**Ddn (Dendrin) in Mus musculus**

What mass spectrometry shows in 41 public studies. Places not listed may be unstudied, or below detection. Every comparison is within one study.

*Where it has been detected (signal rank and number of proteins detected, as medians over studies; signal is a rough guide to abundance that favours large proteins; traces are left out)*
* glomeruli [no. 220 of 9700 (1 study)]
* podocytes [no. 260 of 3500 (1 study)]
* kidney glomerulus [no. 940 of 8800 (1 study)]
* glomerulus [no. 740 of 4200 (5 studies, 690 to 2500)]
* dentate gyrus [no. 2100 of 3800 (2 studies, 1900 to 2300)]
* kidney tubules [no. 2900 of 6100 (2 studies, 2800 to 2900)]
* cerebral cortex [no. 3900 of 8600 (1 study)]
* hippocampus [no. 3400 of 5500 (17 studies, middle half 2900 to 4100)]
* prefrontal cortex [no. 3800 of 6200 (1 study)]
* brain [no. 4500 of 7600 (5 studies, 2100 to 5600)]
* striatum [no. 5200 of 8800 (1 study)]

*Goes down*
* anti-THSD7A IgG vs control IgG, in wild-type mice — isolated glomeruli of mice — 2x (n=7)
* spared nerve injury vs sham surgery, 14 days after — sciatic nerve of 4-week-old male mice — 1.6x (n=6)

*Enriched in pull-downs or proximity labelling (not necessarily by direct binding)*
* β23-mCherry pull-down vs mCherry alone — anti-mCherry immunoprecipitates from lentivirally transduced primary cortical neurons of mouse embryos cultured in vitro — quantified only in β23 bait (n=4)
* PSD95 intrabody-TurboID vs control TurboID, wild-type mice, 1 month — biotinylated proteins captured from hippocampal CA1 pyramidal neurons of mice — 3.1x (n=4)
* PSD95 intrabody-TurboID vs control TurboID, AppNL-G-F mice, 1 month — biotinylated proteins captured from hippocampal CA1 pyramidal neurons of mice — 2.3x (n=4)
* PSD95-TurboID in stratum radiatum vs control TurboID — biotinylated proteins captured from hippocampal CA1 of mice — 3.3x (n=4)
* PSD95 intrabody-TurboID vs control TurboID — biotinylated proteins captured from hippocampal CA1 pyramidal neurons of mice — 2.6x (n=4)
* Homer1 intrabody-TurboID vs control TurboID — biotinylated proteins captured from hippocampal CA1 pyramidal neurons of mice — 4.1x (n=4)
* PSD-targeted TurboID vs cytoplasmic TurboID — streptavidin pull-downs from somatosensory cortex of Sim1-Cre mice (layer 5 PT neurons) — 2.1x (n=3)

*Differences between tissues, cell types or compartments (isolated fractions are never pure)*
* podocytes vs endothelial cells — Mus musculus — quantified only in podocyte (n=5)

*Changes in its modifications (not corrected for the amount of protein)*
* S138 phosphorylation (Q80TS7): high KCl (56 mM, 5 min) vs low KCl (5.6 mM, 5 min) — cultured hippocampal neurons from mouse embryos (DIV21) — 1.4x lower (n=4)
* S353 phosphorylation (Q80TS7): pilocarpine-induced status epilepticus vs mock treatment, both 4 h after, diazepam given to both — hippocampus of adult male C57BL/6N mice — 1.3x lower (n=4)
* S353 phosphorylation (Q80TS7): pilocarpine-induced status epilepticus vs mock treatment, both 24 h after, diazepam given to both — hippocampus of adult male C57BL/6N mice — 1.3x lower (n=4)
* T399 phosphorylation (Q80TS7): pilocarpine-induced status epilepticus vs mock treatment, both 4 h after, diazepam given to both — hippocampus of adult male C57BL/6N mice — 1.4x lower (n=4)